PE O-32:0

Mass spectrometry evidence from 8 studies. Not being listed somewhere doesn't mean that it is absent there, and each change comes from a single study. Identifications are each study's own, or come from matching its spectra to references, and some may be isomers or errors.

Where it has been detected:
- basal ganglia (Mus musculus) — 2 studies
- cerebellum (Mus musculus) — 2 studies
- cerebral cortex (Mus musculus) — 2 studies
- hippocampus (Mus musculus) — 2 studies
- hypothalamus (Mus musculus) — 2 studies
- midbrain (Mus musculus) — 2 studies
- olfactory bulb (Mus musculus) — 2 studies
- thalamus (Mus musculus) — 2 studies
- MIA PaCa-2 cells (Homo sapiens) — 1 study
- RAW264.7 cells (Mus musculus) — 1 study
- medulla (Mus musculus) — 1 study
- pons (Mus musculus) — 1 study
- brain (Mus musculus) — 1 study
- liver (Mus musculus) — 1 study

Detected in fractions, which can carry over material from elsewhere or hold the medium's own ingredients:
- RAW264.7 cells, dense microsomes (Mus musculus) — 1 study
- RAW264.7 cells, mitochondria (Mus musculus) — 1 study
- RAW264.7 cells, nucleus (Mus musculus) — 1 study
- RAW264.7 cells, plasma membrane (Mus musculus) — 1 study

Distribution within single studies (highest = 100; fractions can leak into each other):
- Mus musculus: hippocampus 100, cerebral cortex 97, basal ganglia 85, hypothalamus 61, down to medulla 1

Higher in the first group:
- thioglycollate-elicited peritoneal macrophages of male mice; high cholesterol/high fat diet vs normal diet, both Ldlr knockout: 1.9x (n=9)
- thioglycollate-elicited peritoneal macrophages of male mice; Ldlr knockout vs wild type, both on high cholesterol/high fat diet: 1.7x (n=9)

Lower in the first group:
- esophageal biopsy tissue from patients; esophageal adenocarcinoma vs healthy normal esophagus: 3.3x (n=10)

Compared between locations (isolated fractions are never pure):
- brain regions of 92-week-old wild-type C57BL/6N mice; cerebellum vs cerebral cortex: 5.8x lower (n=16)
- brain regions of 92-week-old wild-type C57BL/6N mice; olfactory bulb vs cerebral cortex: 1.9x lower (n=15)